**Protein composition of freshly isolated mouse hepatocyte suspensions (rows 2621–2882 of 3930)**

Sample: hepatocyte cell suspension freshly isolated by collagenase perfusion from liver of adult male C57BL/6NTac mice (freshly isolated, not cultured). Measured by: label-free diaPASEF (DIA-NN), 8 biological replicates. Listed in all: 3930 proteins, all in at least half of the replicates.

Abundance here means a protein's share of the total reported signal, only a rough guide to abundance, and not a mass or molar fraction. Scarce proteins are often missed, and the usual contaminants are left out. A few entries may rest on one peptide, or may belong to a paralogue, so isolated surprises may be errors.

2621. Emc2 [Q9CRD2]  22 ppm
2622. Ola1 [Q9CZ30]  22 ppm
2623. Nde1 [Q9CZA6]  22 ppm
2624. Pdk1 [Q8BFP9]  22 ppm
2625. Csrp2 [P97314]  22 ppm
2626. Itgal [P24063]  22 ppm
2627. Creld1 [Q91XD7]  22 ppm
2628. Ube2m [P61082]  22 ppm
2629. Slc31a1 [Q8K211]  22 ppm
2630. Borcs5 [Q9D920]  22 ppm
2631. Tollip [Q9QZ06]  22 ppm
2632. S100a10 [P08207]  22 ppm
2633. Mdc1 [Q5PSV9]  22 ppm
2634. Prpf31 [Q8CCF0]  22 ppm
2635. Slc26a1 [P58735]  22 ppm
2636. Kank2 [Q8BX02]  22 ppm
2637. Thumpd1 [Q99J36]  22 ppm
2638. Scly [Q9JLI6]  22 ppm
2639. Rbm7 [Q9CQT2]  22 ppm
2640. Atg13 [Q91YI1]  22 ppm
2641. Agfg1 [Q8K2K6]  22 ppm
2642. Cpq [Q9WVJ3]  22 ppm
2643. Ly6e [Q64253]  22 ppm
2644. Phc3 [Q8CHP6]  22 ppm
2645. Zc3hav1 [Q3UPF5]  22 ppm
2646. Cep170b [Q80U49]  22 ppm
2647. Cox7c [P17665]  22 ppm
2648. Rab6a [P35279]  22 ppm
2649. Rpl13a [P19253]  22 ppm
2650. Mlx [O08609]  22 ppm
2651. Rnpep [Q8VCT3]  22 ppm
2652. Tbc1d15 [Q9CXF4]  22 ppm
2653. Retsat [Q64FW2]  22 ppm
2654. Ctnnbl1 [Q9CWL8]  22 ppm
2655. Pde4dip [Q80YT7]  22 ppm
2656. Cyp51a1 [Q8K0C4]  22 ppm
2657. Nploc4 [P60670]  22 ppm
2658. Med22 [Q62276]  22 ppm
2659. Timm22 [Q9CQ85]  22 ppm
2660. Lars1 [Q8BMJ2]  22 ppm
2661. Rnf11 [Q9QYK7]  22 ppm
2662. Slc38a4 [Q8R1S9]  22 ppm
2663. Eipr1 [Q8K0G5]  22 ppm
2664. Fbl [P35550]  22 ppm
2665. Glyctk [Q8QZY2]  22 ppm
2666. Gmeb2 [P58929]  21 ppm
2667. Tuba1c [P68373]  21 ppm
2668. Adgrl2 [Q8JZZ7]  21 ppm
2669. Gba1 [P17439]  21 ppm
2670. Cp [Q61147]  21 ppm
2671. Ring1 [O35730]  21 ppm
2672. Bcl7b [Q921K9]  21 ppm
2673. Etv6 [P97360]  21 ppm
2674. Eif4a3 [Q91VC3]  21 ppm
2675. Enpp5 [Q9EQG7]  21 ppm
2676. Pitrm1 [Q8K411]  21 ppm
2677. Fkbpl [O35450]  21 ppm
2678. Atf1 [P81269]  21 ppm
2679. Atp2b1 [G5E829]  21 ppm
2680. Cers2 [Q924Z4]  21 ppm
2681. Hook1 [Q8BIL5]  21 ppm
2682. Cbx5 [Q61686]  21 ppm
2683. Fis1 [Q9CQ92]  21 ppm
2684. Tcp11l2 [Q8K1H7]  21 ppm
2685. Dhrs11 [Q3U0B3]  21 ppm
2686. Dnajc28 [Q8VCE1]  21 ppm
2687. Ggt6 [Q6PDE7]  21 ppm
2688. Gpatch8 [A2A6A1]  21 ppm
2689. Ddx19a [Q61655]  21 ppm
2690. Smarce1 [O54941]  21 ppm
2691. Mmaa [Q8C7H1]  21 ppm
2692. Tmco1 [Q921L3]  21 ppm
2693. Mrpl18 [Q9CQL5]  21 ppm
2694. Msr1 [P30204]  21 ppm
2695. Septin7 [O55131]  21 ppm
2696. Rex1bd [Q9CYZ6]  21 ppm
2697. Lcat [P16301]  21 ppm
2698. Larp7 [Q05CL8]  21 ppm
2699. Sipa1l3 [G3X9J0]  21 ppm
2700. Fam13a [Q8BGI4]  21 ppm
2701. Blvra [Q9CY64]  21 ppm
2702. Atp6ap1 [Q9R1Q9]  21 ppm
2703. Sec11a [Q9R0P6]  21 ppm
2704. Rpl15 [Q9CZM2]  21 ppm
2705. Sec24a [Q3U2P1]  21 ppm
2706. Azgp1 [Q64726]  21 ppm
2707. Q9CWB7 – Glutaredoxin-like protein C5orf63 homolog  21 ppm
2708. Mlycd [Q99J39]  21 ppm
2709. Lyplal1 [Q3UFF7]  21 ppm
2710. Rpl10 [Q6ZWV3]  21 ppm
2711. Creb1 [Q01147]  21 ppm
2712. Atxn7l3b [Q3UD01]  21 ppm
2713. Ssna1 [Q9JJ94]  21 ppm
2714. Pbxip1 [Q3TVI8]  21 ppm
2715. Smim20 [D3Z7Q2]  21 ppm
2716. Acot2 [Q9QYR9]  21 ppm
2717. Nol8 [Q3UHX0]  21 ppm
2718. Lum [P51885]  21 ppm
2719. Rnaseh2c [Q9CQ18]  20 ppm
2720. Eif3i [Q9QZD9]  20 ppm
2721. Rbm25 [B2RY56]  20 ppm
2722. Oxr1 [Q4KMM3]  20 ppm
2723. Stab1 [Q8R4Y4]  20 ppm
2724. Stat1 [P42225]  20 ppm
2725. Aacs [Q9D2R0]  20 ppm
2726. Ngfr [Q9Z0W1]  20 ppm
2727. Ipo5 [Q8BKC5]  20 ppm
2728. Ing3 [Q8VEK6]  20 ppm
2729. Mrps2 [Q924T2]  20 ppm
2730. Vamp2 [P63044]  20 ppm
2731. Golph3 [Q9CRA5]  20 ppm
2732. Hddc2 [Q3SXD3]  20 ppm
2733. Ifi27l2b [Q8VC49]  20 ppm
2734. Sumo1 [P63166]  20 ppm
2735. C4b [P01029]  20 ppm
2736. Tax1bp3 [Q9DBG9]  20 ppm
2737. Cap1 [P40124]  20 ppm
2738. Ufd1 [P70362]  20 ppm
2739. Cnot3 [Q8K0V4]  20 ppm
2740. Fnbp4 [Q6ZQ03]  20 ppm
2741. Sel1l [Q9Z2G6]  20 ppm
2742. Lzts3 [A2AHG0]  20 ppm
2743. Nhsl1 [Q8CAF4]  20 ppm
2744. Itsn1 [Q9Z0R4]  20 ppm
2745. Col1a2 [Q01149]  20 ppm
2746. Rabl3 [Q9D4V7]  20 ppm
2747. Atxn10 [P28658]  20 ppm
2748. Hspa4l [P48722]  20 ppm
2749. Ppp1r18 [Q8BQ30]  20 ppm
2750. Ppcs [Q8VDG5]  20 ppm
2751. Mgll [O35678]  20 ppm
2752. Pcp4l1 [Q6W8Q3]  20 ppm
2753. Esam [Q925F2]  20 ppm
2754. Htatip2 [Q9Z2G9]  20 ppm
2755. Mlxipl [Q99MZ3]  20 ppm
2756. Med15 [Q924H2]  20 ppm
2757. Pmpca [Q9DC61]  20 ppm
2758. Zfp36l1 [P23950]  20 ppm
2759. Nmral1 [Q8K2T1]  20 ppm
2760. Nfs1 [Q9Z1J3]  20 ppm
2761. Cdkn2aip [Q8BI72]  20 ppm
2762. Ccny [Q8BGU5]  20 ppm
2763. Stx17 [Q9D0I4]  20 ppm
2764. Btd [Q8CIF4]  20 ppm
2765. Trip4 [Q9QXN3]  20 ppm
2766. Anxa2 [P07356]  20 ppm
2767. Serping1 [P97290]  20 ppm
2768. Dhrs7b [Q99J47]  20 ppm
2769. Tbc1d5 [Q80XQ2]  20 ppm
2770. Gckr [Q91X44]  20 ppm
2771. Supt5h [O55201]  20 ppm
2772. Cnst [Q8CBC4]  19 ppm
2773. Pcm1 [Q9R0L6]  19 ppm
2774. Flna [Q8BTM8]  19 ppm
2775. P2rx4 [Q9JJX6]  19 ppm
2776. Atf2 [P16951]  19 ppm
2777. Dnajc3 [Q91YW3]  19 ppm
2778. Mapk1 [P63085]  19 ppm
2779. Rbbp6 [P97868]  19 ppm
2780. Mrps33 [Q9D2R8]  19 ppm
2781. Anxa3 [O35639]  19 ppm
2782. Urm1 [Q9D2P4]  19 ppm
2783. Pmpcb [Q9CXT8]  19 ppm
2784. Isca1 [Q9D924]  19 ppm
2785. Gpatch2 [Q7TQC7]  19 ppm
2786. Znf524 [Q9D0B1]  19 ppm
2787. Gsdmd [Q9D8T2]  19 ppm
2788. Enpp1 [P06802]  19 ppm
2789. Borcs8 [Q9D6Y4]  19 ppm
2790. Exph5 [Q0VAV2]  19 ppm
2791. Esf1 [Q3V1V3]  19 ppm
2792. Lin37 [Q9D8N6]  19 ppm
2793. Rfxap [Q8VCG9]  19 ppm
2794. Q149G0 – UPF0561 protein C2orf68 homolog  19 ppm
2795. Snrpg [P62309]  19 ppm
2796. Dhx9 [O70133]  19 ppm
2797. Bud13 [Q8R149]  19 ppm
2798. Sil1 [Q9EPK6]  19 ppm
2799. Usp47 [Q8BY87]  19 ppm
2800. Dad1 [P61804]  19 ppm
2801. Rdh11 [Q9QYF1]  19 ppm
2802. Coa5 [Q99M07]  19 ppm
2803. Nol7 [Q9D7Z3]  19 ppm
2804. Taf10 [Q8K0H5]  19 ppm
2805. Fdxr [Q61578]  19 ppm
2806. Upf1 [Q9EPU0]  19 ppm
2807. Igkv6-17 [P01633]  19 ppm
2808. Foxo1 [Q9R1E0]  19 ppm
2809. Cdk2ap1 [O35207]  19 ppm
2810. Scrn3 [Q3TMH2]  19 ppm
2811. Znf598 [Q80YR4]  19 ppm
2812. Ccdc137 [Q8R0K4]  19 ppm
2813. Rpa3 [Q9CQ71]  19 ppm
2814. Q8K039 – Uncharacterized protein KIAA1143 homolog  19 ppm
2815. Sde2 [Q8K1J5]  19 ppm
2816. Ppp1r16a [Q923M0]  19 ppm
2817. Hnrnpa0 [Q9CX86]  19 ppm
2818. Glcci1 [Q8K3I9]  19 ppm
2819. Arid1a [A2BH40]  19 ppm
2820. Psma2 [P49722]  19 ppm
2821. Aggf1 [Q7TN31]  19 ppm
2822. Zcchc9 [Q8R1J3]  19 ppm
2823. Gabpb1 [Q00420]  19 ppm
2824. Kdf1 [A2A9F4]  19 ppm
2825. Sfxn3 [Q91V61]  19 ppm
2826. Erg28 [Q9ERY9]  19 ppm
2827. Tmcc2 [Q80W04]  19 ppm
2828. Tdo2 [P48776]  19 ppm
2829. Gdi1 [P50396]  19 ppm
2830. Eif3d [O70194]  19 ppm
2831. Cep350 [E9Q309]  19 ppm
2832. Nutf2 [P61971]  19 ppm
2833. Abce1 [P61222]  19 ppm
2834. Vps37c [Q8R105]  19 ppm
2835. Nnmt [O55239]  18 ppm
2836. Rbbp9 [O88851]  18 ppm
2837. Fhit [O89106]  18 ppm
2838. Ugt1a9/Ugt1a1/Ugt1a6 [Q62452]  18 ppm
2839. Sp1 [O89090]  18 ppm
2840. Sirpa [P97797]  18 ppm
2841. Npepl1 [Q6NSR8]  18 ppm
2842. Emilin1 [Q99K41]  18 ppm
2843. P06330 – Ig heavy chain V region AC38 205.12  18 ppm
2844. Trnt1 [Q8K1J6]  18 ppm
2845. Tsc22d4 [Q9EQN3]  18 ppm
2846. Wbp2 [P97765]  18 ppm
2847. Ncor2 [Q9WU42]  18 ppm
2848. Cops4 [O88544]  18 ppm
2849. Scyl2 [Q8CFE4]  18 ppm
2850. Rpl28 [P41105]  18 ppm
2851. Wipf1 [Q8K1I7]  18 ppm
2852. Tmem214 [Q8BM55]  18 ppm
2853. Ly6a [P05533]  18 ppm
2854. Pfkfb1 [P70266]  18 ppm
2855. Ark2n [Q8BH50]  18 ppm
2856. Sars1 [P26638]  18 ppm
2857. Slc39a7 [Q31125]  18 ppm
2858. Mrpl23 [O35972]  18 ppm
2859. Them4 [Q3UUI3]  18 ppm
2860. Mapt [P10637]  18 ppm
2861. Farsa [Q8C0C7]  18 ppm
2862. Trip12 [G5E870]  18 ppm
2863. Mesd [Q9ERE7]  18 ppm
2864. Acss3 [Q14DH7]  18 ppm
2865. Crcp [O35427]  18 ppm
2866. Lnpep [Q8C129]  18 ppm
2867. Eif2b5 [Q8CHW4]  18 ppm
2868. Terf2ip [Q91VL8]  18 ppm
2869. Eif3l [Q8QZY1]  18 ppm
2870. Med7 [Q9CZB6]  18 ppm
2871. Atp6v1b2 [P62814]  18 ppm
2872. Gpd1l [Q3ULJ0]  18 ppm
2873. Gda [Q9R111]  18 ppm
2874. Usp9x [P70398]  18 ppm
2875. Rprd2 [Q6NXI6]  18 ppm
2876. Hnrnpul2 [Q00PI9]  18 ppm
2877. Metap1 [Q8BP48]  18 ppm
2878. Rab21 [P35282]  18 ppm
2879. Abcb4 [P21440]  18 ppm
2880. Raly [Q64012]  18 ppm
2881. Snrpd2 [P62317]  18 ppm
2882. Mlf2 [Q99KX1]  18 ppm